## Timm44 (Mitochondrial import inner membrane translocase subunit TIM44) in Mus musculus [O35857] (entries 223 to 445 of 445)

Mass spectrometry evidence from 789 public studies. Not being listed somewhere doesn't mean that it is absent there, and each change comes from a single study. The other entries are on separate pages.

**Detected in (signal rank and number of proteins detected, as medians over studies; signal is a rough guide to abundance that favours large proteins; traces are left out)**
circle of Willis	rank 1500 of 4000 (1 study)
liver-recruited macrophages	rank 1600 of 4600 (1 study)
midbrain	rank 1700 of 5100 (1 study)
embryonic fibroblasts	rank 1600 of 5000 (25 studies, middle half 1400 to 1700)
colon crypt stem cells	rank 930 of 1600 (1 study)
extensor digitorum longus muscle	rank 1400 of 3400 (2 studies, 1000 to 1700)
sublingual gland	rank 1500 of 3900 (1 study)
intestine	rank 2000 of 7600 (3 studies, 1000 to 2700)
calvarial osteoblasts	rank 1600 of 4800 (1 study)
mast cells	rank 1900 of 6600 (1 study)
Hepa 1-6 cells	rank 1800 of 6100 (2 studies, 1300 to 2400)
cardiac endothelial cells	rank 1100 of 2100 (1 study)
NCU10K cells	rank 1400 of 3600 (1 study)
forebrain excitatory neurons	rank 1600 of 4700 (1 study)
AML12 cells	rank 1500 of 4100 (3 studies, 1300 to 1900)
bone marrow-derived macrophages	rank 1700 of 5100 (11 studies, middle half 1300 to 2000)
C2C12 myotubes	rank 1500 of 3700 (4 studies, 430 to 2000)
triceps brachii muscle	rank 1100 of 2000 (1 study)
visceral adipose tissue	rank 1900 of 6300 (2 studies, 1500 to 2400)
reticulocytes	rank 1100 of 1900 (1 study)
stomach	rank 2200 of 7700 (3 studies, 1300 to 2300)
activated T cells	rank 1200 of 2300 (1 study)
bone marrow monocytes	rank 1600 of 4100 (1 study)
spleen T cells	rank 1400 of 3300 (1 study)
liver sinusoidal endothelial cells	rank 2000 of 6500 (1 study)
back skin	rank 1500 of 3600 (1 study)
3T3-L1 adipocytes	rank 1400 of 3000 (1 study)
cecum	rank 1600 of 4200 (1 study)
lung tumor	rank 1800 of 5000 (2 studies, 1600 to 1900)
astrocytes	rank 2100 of 6800 (2 studies, 1800 to 2400)
lung tumor-derived cells	rank 1100 of 1800 (1 study)
hippocampal slice culture	rank 1100 of 1800 (1 study)
cultured microglia	rank 2200 of 7000 (1 study)
cortical thymic epithelial cells	rank 1400 of 2900 (1 study)
neural stem cells	rank 1600 of 3700 (4 studies, 900 to 2600)
lung	rank 2000 of 5800 (17 studies, middle half 1300 to 2300)
bone marrow inflammatory monocytes	rank 2200 of 6700 (1 study)
lacrimal gland	rank 1000 of 1500 (1 study)
T-cell blasts	rank 1700 of 4100 (1 study)
paw skin	rank 2200 of 6900 (2 studies, 2200 to 2300)
cortico-hippocampal neurons	rank 1600 of 3800 (1 study)
embryonic cerebral cortex	rank 2100 of 6200 (2 studies, 2000 to 2200)
bone marrow	rank 1800 of 4400 (4 studies, 1000 to 2600)
neuroblastoma tumor	rank 2500 of 8200 (2 studies, 1400 to 3600)
cortical neurons (Mus musculus with West Nile virus)	rank 2000 of 4800 (1 study)
aortic root	rank 1400 of 2400 (1 study)
colon	rank 1700 of 3400 (11 studies, middle half 1400 to 1800)
subcutaneous white adipose tissue	rank 2200 of 6100 (3 studies, 1600 to 2300)
lens	rank 1600 of 3100 (2 studies, 1500 to 1700)
cancer-associated fibroblasts	rank 2100 of 5500 (1 study)
neocortex	rank 2100 of 5100 (1 study)
cortical GFP-negative cells	rank 1800 of 3900 (2 studies, 1600 to 2000)
lymph node fibroblastic reticular cells	rank 1500 of 2800 (1 study)
microglia	rank 2200 of 5600 (10 studies, middle half 1500 to 2600)
kidney (Mus musculus with Mouse kidney parvovirus)	rank 1300 of 2100 (1 study)
sciatic nerve	rank 2400 of 6700 (4 studies, 2200 to 2700)
calvaria	rank 2000 of 4600 (1 study)
lung neutrophils	rank 1900 of 4000 (2 studies, 1800 to 2000)
inhibitory forebrain neurons	rank 1800 of 3800 (1 study)
Hoxb8-derived neutrophils	rank 1900 of 3900 (1 study)
motor cortex	rank 1400 of 2100 (1 study)
pulmonary artery smooth muscle cells	rank 1500 of 2200 (1 study)
γδT17 cells	rank 2400 of 6100 (1 study)
hippocampal CA pyramidal cell layer	rank 2000 of 3800 (1 study)
marginal zone B cells	rank 2200 of 4900 (1 study)
splenic marginal zone B cells	rank 2200 of 4900 (1 study)
liver endothelial cells	rank 2100 of 4100 (1 study)
superior mesenteric artery	rank 1600 of 2400 (1 study)
alveolar macrophages	rank 2100 of 4000 (1 study)
tail tendon	rank 1600 of 2300 (1 study)
CGR8 cells	rank 2700 of 6000 (1 study)
muscle stem cells	rank 2600 of 5900 (2 studies, 2400 to 2900)
intestinal crypts	rank 2100 of 3800 (2 studies, 1500 to 2800)
blood myeloid cells	rank 2700 of 6000 (1 study)
dentate gyrus granule cell layer	rank 2200 of 3700 (1 study)
pericytes	rank 2500 of 5000 (1 study)
induced regulatory T cells	rank 2200 of 3800 (1 study)
fetal liver HSPCs	rank 2300 of 3800 (1 study)
forepaw	rank 2300 of 3500 (1 study)
Paneth cells	rank 2600 of 4600 (1 study)
bone marrow neutrophils	rank 2500 of 4000 (3 studies, 1900 to 2600)
nucleus pulposus	rank 2600 of 4300 (1 study)
blood basophils	rank 2500 of 3700 (1 study)
Paneth cells (Mus musculus with Salmonella enterica)	rank 2800 of 4600 (1 study)

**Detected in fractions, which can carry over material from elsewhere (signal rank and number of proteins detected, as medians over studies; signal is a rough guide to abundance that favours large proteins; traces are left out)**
brown adipocytes, mitochondria	rank 150 of 3200 (1 study)
heart left ventricle, soluble fraction	rank 200 of 3800 (1 study)
GT1-7 cells, mitochondria	rank 200 of 3400 (1 study)
brown adipose tissue, mitochondria	rank 160 of 1100 (7 studies, 140 to 200)
heart, mitochondria	rank 190 of 1400 (7 studies, 150 to 410)
primary hepatocytes, insoluble fraction	rank 250 of 2200 (1 study)
mesothelial cells, membranes	rank 410 of 6000 (1 study)
GT1-7 cells, light organelle pellet	rank 320 of 3500 (1 study)
skeletal muscle, mitochondria	rank 180 of 1000 (1 study)
kidney, mitochondria	rank 250 of 1600 (1 study)
small intestinal epithelial cells, membranes	rank 530 of 6400 (1 study)
hippocampus, autophagic vesicles	rank 280 of 1800 (1 study)
retina photoreceptor segments, photoreceptor segments	rank 370 of 3000 (1 study)
brain microvessels, microvascular fragments	rank 700 of 9100 (1 study)
retina outer nuclear layer, outer nuclear layer	rank 430 of 3200 (1 study)
hippocampus, synaptosomes	rank 540 of 4800 (3 studies, 250 to 1100)
bone marrow, membranes	rank 770 of 8500 (1 study)
brain, mitochondria	rank 410 of 2400 (3 studies, 380 to 530)
liver, mitochondria	rank 360 of 1800 (6 studies, 100 to 600)
heart, membranes	rank 540 of 3800 (2 studies, 370 to 700)
kidney tubular epithelial cells, mitochondria	rank 350 of 1400 (1 study)
liver, cytoplasm	rank 830 of 6600 (1 study)
hippocampus, synaptic membranes	rank 560 of 2900 (1 study)
cerebral cortex, synaptosomes	rank 840 of 6400 (2 studies, 490 to 1200)
brain, synaptic vesicles	rank 590 of 3100 (1 study)
retina, membranes	rank 700 of 4200 (1 study)
intestinal organoids, mitochondria	rank 590 of 2700 (1 study)
primary myoblasts, cytoplasm	rank 710 of 3800 (1 study)
striatum, synaptic membranes	rank 640 of 3000 (1 study)
liver, nuclear extract	rank 960 of 6500 (1 study)
prefrontal cortex, synaptic membranes	rank 670 of 3100 (1 study)
hepatic stellate cells, membranes	rank 820 of 3900 (1 study)
pancreas, soluble fraction	rank 870 of 4000 (1 study)
brain and spinal cord, myelin	rank 950 of 4400 (1 study)
gastrocnemius muscle, soluble fraction	rank 980 of 4300 (1 study)
C2C12 cells, cytoplasm	rank 1300 of 6900 (1 study)
brain, synaptoneurosomes	rank 1100 of 4300 (1 study)
kidney, nuclear extract	rank 1400 of 7200 (1 study)
brain, membranes	rank 1000 of 3900 (2 studies, 890 to 1200)
striatum, synaptosomes	rank 1500 of 7800 (1 study)
embryonic fibroblasts, membranes	rank 1100 of 3700 (1 study)
inferior colliculus, synaptosome-enriched P2 fraction	rank 1200 of 4700 (1 study)
stem cells, chromatin	rank 1300 of 4300 (1 study)
cerebral cortex, synaptoneurosomes	rank 1800 of 8600 (1 study)
cortical neuron soma, soma	rank 1600 of 5800 (1 study)
gonadal white adipocytes, culture medium	rank 1900 of 6900 (1 study)
lung, nuclear extract	rank 2000 of 7400 (1 study)

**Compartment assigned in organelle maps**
mitochondrion	cortical neurons, primary neurons, kidney, liver, tibialis anterior muscle, E14TG2a cells, RAW264.7 cells

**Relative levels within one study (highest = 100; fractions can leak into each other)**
brown adipose tissue mitochondria 100, heart mitochondria 59, kidney mitochondria 42, liver mitochondria 40
left ventricle 100, right ventricle 92, left atrium 50, right atrium 39
kidney 100, lung 33, thymus 26, spleen 20
BV-2 cells 100, cultured microglia 36, microglia 25
heart 100, kidney 66, brain 60, liver 56, down to small intestine 22
dorsal spinal cord 100, dorsal root ganglion 5, sciatic nerve 4, paw skin 4
fractions of 4T1 cells: motile vesicles 100, blebbisomes 56, 2800 g pellet 12, large extracellular vesicles 5, down to small extracellular vesicles 1

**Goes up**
primary B cells from mouse lymph nodes, activated in culture | LPS + IL-4 stimulation vs naive | 1.8-fold (n=3)
primary B cells from mouse lymph nodes | activated vs naive | 1.6-fold (n=3)
B cells purified from lymph nodes of adult C57BL/6 mice | anti-IgM (40 h) vs naive | 1.7-fold (n=3)
B cells purified from lymph nodes of adult C57BL/6 mice | anti-IgM + anti-CD40 (40 h) vs naive | 1.9-fold (n=3)
B cells purified from lymph nodes of adult C57BL/6 mice | anti-IgM + anti-CD40 + IL-4 (40 h) vs naive | 1.7-fold (n=3)
brain of C57BL/6J mice | 4 weeks vs 1 week of age | 1.8-fold (n=9)
mouse embryonic fibroblasts and early iPSC colonies during reprogramming with Yamanaka factors | day 3 vs day 0 of reprogramming, wild-type | 1.6-fold (n=3)
gastrocnemius muscle of adult male mice | COX10 knockout vs wild type | 2.1-fold (n=3)
ultrapure mitochondria isolated from hearts of 11-week-old mice | Ssbp1 knockout vs control | 1.8-fold (n=5)
ultrapure mitochondria isolated from hearts of 17-week-old mice | Ssbp1 knockout vs control | 1.7-fold (n=5)
Percoll-purified mitochondria from hearts of mice | Polrmt knockout vs control | 1.6-fold (n=9)
Percoll-purified mitochondria from hearts of mice | Tfam knockout vs control | 1.7-fold (n=2)
Percoll-purified mitochondria from hearts of mice | Mterf4 knockout vs control | 1.6-fold (n=4)
Percoll-purified mitochondria from hearts of mice | Twnk knockout vs control | 1.5-fold (n=3)
mouse HL-1 cardiomyocyte cells | hypoxia (10% O2) 48 h vs normoxia | 2.5-fold (n=3)
kidney of C57BL/6J mice | 4 weeks vs 1 week of age | 1.7-fold (n=10)
liver tissue of adult male C57BL/6N mice on a high-fat diet | IMT vs vehicle, both on a high-fat diet | 1.6-fold (n=3)
ultrapure mitochondria isolated from liver of adult male C57BL/6N mice on a chow diet | IMT vs vehicle, both on a chow diet | 1.5-fold (n=3)
liver of mice | liver-specific Lonp1 knockout vs wild type | 1.7-fold (n=3)
neural stem cells differentiated in culture from mouse E14 embryonic stem cells | Mettl9 knockout vs wild type | 1.8-fold (n=3)
mouse NIH/3T3 fibroblasts | cycloheximide vs control | 1.5-fold (n=4)
primary hepatocytes isolated from liver of adult male C57BL/6NTac mice and 2D-cultured vs liver of adult male C57BL/6NTac mice | 24 h 2D culture of primary hepatocytes vs whole liver | 1.8-fold (n=8)
YFP-high sorted Purkinje neurons of mice | Mfn2 knockout vs control, at 8 weeks | 2-fold (n=3)
subcutaneous white adipose tissue of male C57BL/6J mice | cold (5 °C) vs thermoneutral (30 °C), 3 weeks | 3.5-fold (n=5)
white adipose tissue of mice | 5% protein vs 20% protein diet, both high-carbohydrate, wild type | 2.3-fold (n=4)

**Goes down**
3T3-L1 adipocytes differentiated in culture | Lactobacillus reuteri lysate vs untreated, day 8 of differentiation | 1.7-fold (n=4)
naive CD4 T cells sorted from lymph nodes of mice | Cct8 knockout vs wild type, resting | 2.3-fold (n=3)
cultured mouse cells with wild-type ZNG1 | Beng50 vs untreated, wild-type cells | 1.5-fold (n=4)
in vitro activated cytotoxic T lymphocytes from mouse, maintained in IL-2 | Usp30 knockout vs wild type, IL-2 maintained | 2.4-fold (n=4)
in vitro activated cytotoxic T lymphocytes from mouse, maintained in IL-2 | Usp30 knockout vs wild type, both restimulated with anti-CD3 for 4.5 h | 2.7-fold (n=4)
in vitro activated cytotoxic T lymphocytes from mouse, maintained in IL-2 | Usp30 knockout vs wild type, both restimulated with anti-CD3 for 4.5 h plus cycloheximide | 3-fold (n=4)
mouse E14Tg2a embryonic stem cells | serum/LIF steady state vs 2iL ground state | 1.6-fold (n=3)
hearts of 26-day-old Bud23 fl/fl mice | Bud23 knockout (Mck-Cre) vs Cre-negative littermate control | 1.6-fold (n=3)
heart tissue of mice | heterozygous Chchd10 mutant knock-in vs wild type | 1.5-fold (n=4)
hearts of mice | AAV wild-type Rbm20 vs PBS, in wild-type mice | 1.4-fold (n=4)
hearts of mice | Rbm20-R636Q homozygous (DCM) vs wild type, both given PBS | 1.3-fold (n=4)
NP-40 soluble fraction of left ventricles of 14-17 week old mice | Rbm20 P635L knock-in vs wild type | 1.4-fold (n=6)
NP-40 soluble fraction of left ventricles of 14-17 week old mice | Rbm20 R636Q knock-in vs wild type | 1.3-fold (n=6)
immortalized bone-marrow-derived macrophages from mice | Pam3CSK4 priming then transfected Kdo2-lipid A vs untreated | 1.6-fold (n=3)
immortalized bone-marrow-derived macrophages from mice | Pam3CSK4 priming then transfected lipid IVa vs untreated | 2.6-fold (n=3)
inguinal white adipose tissue of adult male C57BL/6J mice | high-fat diet-induced obesity vs chow-fed control | 1.7-fold (n=5)
kidney of adult mice | unilateral ureteral obstruction vs sham operation | 7.8-fold (n=5)
whole lenses of postnatal day 1 C57BL/6J mice vs whole lenses of embryonic day 15.5 C57BL/6J mice | postnatal day 1 vs embryonic day 15.5, wild type | 1.4-fold (n=3)
liver of BALB/c nude mice | SEKI melanoma xenograft cachexia vs tumour-free controls, females | 1.3-fold (n=2)
cultured primary mouse mast cells | IgE, IL-4 and IL-33 vs untreated | 1.5-fold (n=4)
right ventricle of mice | Pkp2 conditional knockout vs control | 1.5-fold (n=5)
superior mesenteric artery of 14-week-old mice | smooth muscle-specific LRP1 knockout vs wild type | 1.5-fold (n=4)

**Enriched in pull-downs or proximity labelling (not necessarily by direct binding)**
streptavidin pull-downs of biotinylated proteins from cortex of adult mice with astrocyte-specific AAV expression | astrocyte TurboID pull-down vs tdTomato control pull-down, both PBS-injected | 2.4-fold (n=3)
streptavidin pull-downs of biotinylated proteins from isolated cortical blood vessels of adult mice with astrocyte-specific AAV expression | astrocyte TurboID endfoot pull-down vs tdTomato control pull-down, both PBS-injected | quantified only in TurboID PBS (n=3)
streptavidin pull-downs of biotinylated proteins from isolated cortical blood vessels of adult mice with astrocyte-specific AAV expression | astrocyte TurboID endfoot pull-down vs tdTomato control pull-down, both LPS-injected | quantified only in TurboID LPS (n=3)
APEX2 proximity-labelling streptavidin pull-downs from mouse C2C12 myoblasts | Twinkle-APEX2 vs empty vector | quantified only in Twinkle-APEX2 (n=3)
APEX2 proximity-labelling streptavidin pull-downs from mouse C2C12 myoblasts | Twinkle-K320E-APEX2 vs empty vector | quantified only in K320E-APEX2 (n=3)
Strep-Tactin pull-downs from short-term expanded primary CD4+ T cells of mice | CD5-OST pull-down vs wild-type control pull-down, not stimulated | 8.8-fold (n=3)
Strep-Tactin pull-downs from short-term expanded primary CD4+ T cells of mice | CD5-OST pull-down vs wild-type control pull-down, pervanadate for 300 s | quantified only in CD5 pervanadate (n=3)
anti-FLAG pull-downs from Atg7 knockout mouse embryonic fibroblasts | ATG7(2) pull-down vs empty vector pull-down | 2.4-fold (n=3)
acyl-biotin exchange pull-downs from immortalized mouse bone marrow-derived macrophages | hydroxylamine-treated vs no-hydroxylamine control, untreated cells | quantified only in untreated HA+ (n=3)
streptavidin pull-downs of mitochondrial proximity-labeled proteins from dissociated kidney cells of healthy C57BL/6 mice | photocatalyst CAT-S labeling vs no-catalyst control | 2.2-fold (n=3)
streptavidin pull-downs of TurboID-biotinylated proteins from mouse N2a neuroblastoma cells stably expressing TurboID, labelled with 50 µM biotin for 30 min | BIN1 isoform 1-TurboID vs cytosolic TurboID proximity labeling | 9.7-fold (n=3)
streptavidin pull-downs from plantar paw skin of adult mice fed biotin water | Advillin-Cre TurboID vs Cre-negative control, both given biotin water | quantified only in TurboID peripheral terminals (n=9)
antibody-guided proximity-labeling pull-downs from mouse RAW264.7 macrophage cells | SSBP1 antibody vs PABPC1 antibody | 3.1-fold (n=3)
streptavidin pull-downs of biotinylated proteins from mouse RAW264.7 macrophage cells expressing TurboID | TurboID-TTP pull-down vs TurboID alone, both after epoxomicin for 4 h | 2.4-fold (n=3)

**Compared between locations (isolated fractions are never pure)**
extracellular vesicles from mouse 4T1 breast cancer cells | MoVes vs small EVs | 200-fold higher (n=3)
extracellular vesicles from mouse 4T1 breast cancer cells | MoVes vs large EVs | 16-fold higher (n=3)
Mus musculus | brain capillary fraction vs whole brain lysate | 1.6-fold higher (n=4)
Mus musculus | isolated brain endothelial cells vs full brain tissue | 1.7-fold higher (n=4)
Mus musculus synaptic membranes | cerebellum vs hippocampus, males | 2-fold lower (n=4)
Mus musculus | GFP-positive interneurons vs GFP-negative cells, both sham | 1.7-fold lower (n=6)
Mus musculus | dorsal spinal cord vs dorsal root ganglia | 21-fold higher (n=6)
Mus musculus mitochondria | heart vs brown adipose tissue | 1.6-fold lower (n=5)
Mus musculus | kidney vs brain | 1.6-fold higher (n=2)
Mus musculus | kidney vs brain | 1.5-fold higher (n=2)
Mus musculus nuclear extract | kidney vs liver, ZT4 | 1.6-fold lower (n=3)
heart tissue of mice | left atrium vs left ventricle | 1.9-fold lower (n=3)
Mus musculus | liver vs brain | 1.7-fold higher (n=2)
Mus musculus | liver vs brain | 1.4-fold higher (n=2)
Mus musculus | lung vs kidney | 3.5-fold lower (n=3)
Mus musculus membranes | lung vs liver | 2-fold higher (n=3)
Mus musculus nuclear extract | lung vs liver, ZT7 | 2-fold lower (n=3)
Mus musculus nuclear extract | lung vs liver, ZT10 | 3.3-fold lower (n=3)
heart tissue of mice | right atrium vs right ventricle | 2.4-fold lower (n=3)
Mus musculus T-cell blasts | exosomes vs parental cell lysate | 19-fold lower (n=3)
Mus musculus T-cell blasts | TIS vs parental cell lysate | 14-fold lower (n=3)
Mus musculus T-cell blasts | exosomes vs parental cell lysate | 2.5-fold lower (n=3)

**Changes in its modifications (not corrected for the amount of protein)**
S132 phosphorylation (O35857): hippocampus of 4-week-old mice | TrkC D240A;D242A knock-in vs wild type | 1.7-fold lower (n=4)